BT_0066 Major outer membrane protein OmpA, Bacteroides thetaiotaomicron

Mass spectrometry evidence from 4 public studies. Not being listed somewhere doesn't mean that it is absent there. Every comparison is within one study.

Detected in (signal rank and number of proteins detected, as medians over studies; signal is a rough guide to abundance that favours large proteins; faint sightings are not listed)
  cultured cells (Bacteroides thetaiotaomicron with Agathobacter rectalis) [#1200 of 2000 (1 study)]
  cultured cells [#1400 of 2000 (1 study)]

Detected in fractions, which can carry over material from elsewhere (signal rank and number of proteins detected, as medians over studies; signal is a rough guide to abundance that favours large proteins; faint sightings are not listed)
  cultured cells, membranes [#1 of 3200 (1 study)]

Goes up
  glucose-6-phosphate dehydrogenase (BT1221) deletion vs wild type [outer membrane vesicles from cultures of Bacteroides thetaiotaomicron VPI-5482]: 2× (n=5)
  rokA (glucokinase) deletion vs wild type [whole cells of Bacteroides thetaiotaomicron VPI-5482]: 1.8× (n=5)
  rokA deletion in ppGpp0 background vs ppGpp0 alone [whole cells of Bacteroides thetaiotaomicron VPI-5482]: 2× (n=6)